== DKFZp686C0249 – Oxysterol-binding protein, Homo sapiens ==

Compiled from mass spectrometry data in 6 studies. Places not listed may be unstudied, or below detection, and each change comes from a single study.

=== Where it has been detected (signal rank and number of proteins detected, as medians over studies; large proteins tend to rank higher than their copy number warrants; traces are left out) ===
• blood platelets	#1000 of 4100 (1 study)
• coronary artery smooth muscle cells	#1200 of 3800 (1 study)
• T24 cells	#1600 of 5700 (1 study)
• craniopharyngioma	#1700 of 5300 (1 study)
• gingival fibroblasts (Homo sapiens with Human alphaherpesvirus 1)	#2100 of 5200 (1 study)
• T2 cells	#2900 of 4700 (1 study)